## PA0318 – Fumarylacetoacetase-like C-terminal domain-containing protein, Pseudomonas aeruginosa

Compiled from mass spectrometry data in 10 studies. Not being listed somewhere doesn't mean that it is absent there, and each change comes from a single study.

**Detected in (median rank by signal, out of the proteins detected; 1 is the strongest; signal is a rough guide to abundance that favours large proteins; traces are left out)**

cultured cells — no. 1100 of 3100 (8 studies, middle half 940 to 1100)
cultured cells (Pseudomonas aeruginosa with Pseudomonas phage phiKZ) — no. 1200 of 3300 (1 study)
intracellular in epithelial cells (Pseudomonas aeruginosa with Homo sapiens) — no. 1900 of 4200 (1 study)

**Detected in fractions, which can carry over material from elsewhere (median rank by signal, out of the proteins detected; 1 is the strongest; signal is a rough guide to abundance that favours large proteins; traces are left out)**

cultured cells, soluble fraction — no. 560 of 2200 (1 study)

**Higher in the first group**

Pseudomonas aeruginosa cultured in LB medium to early stationary phase | oxaborole-resistant mutant 5 vs wild type | 6.2x (n=4)
Pseudomonas aeruginosa cultured in LB medium to early stationary phase | oxaborole-resistant mutant 7 vs wild type | 5.6x (n=4)
Pseudomonas aeruginosa cultured in LB medium to early stationary phase | oxaborole-resistant mutant 10 vs wild type | 5.4x (n=4)
Pseudomonas aeruginosa cultured in LB medium to early stationary phase | oxaborole-resistant mutant 11 vs wild type | 6.4x (n=4)